# At5g02740 – Uncharacterized protein At5g02740, Arabidopsis thaliana [AT5G02740]

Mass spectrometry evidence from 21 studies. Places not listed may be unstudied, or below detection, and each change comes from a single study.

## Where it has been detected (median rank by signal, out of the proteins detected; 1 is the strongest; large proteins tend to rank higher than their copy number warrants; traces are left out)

- cultured cells [rank 1400 of 4700 (2 studies, 1100 to 1800)]
- root [rank 2100 of 7100 (4 studies, 1200 to 4100)]
- leaf [rank 1900 of 3700 (2 studies, 1300 to 2600)]
- seedling [rank 2500 of 5500 (4 studies, 1900 to 3700)]
- shoot [rank 2600 of 5000 (2 studies, 2200 to 2900)]
- whole plant [rank 2600 of 4600 (5 studies, 1400 to 2900)]
- seed [rank 5000 of 7800 (1 study)]

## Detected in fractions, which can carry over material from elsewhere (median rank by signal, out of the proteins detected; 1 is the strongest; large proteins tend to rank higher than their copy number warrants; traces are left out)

- shoot, thylakoids [rank 120 of 2600 (1 study)]
- cell suspension culture, soluble fraction [rank 780 of 6000 (1 study)]

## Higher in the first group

- leaves of mature rosette of Arabidopsis thaliana; ciaf1-1 mutant vs wild type Col-0: 1.3× (n=2)

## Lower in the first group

- Arabidopsis thaliana plants; carbon starvation vs control with carbon, in atg8 nine-gene mutant: 2.3× (n=4)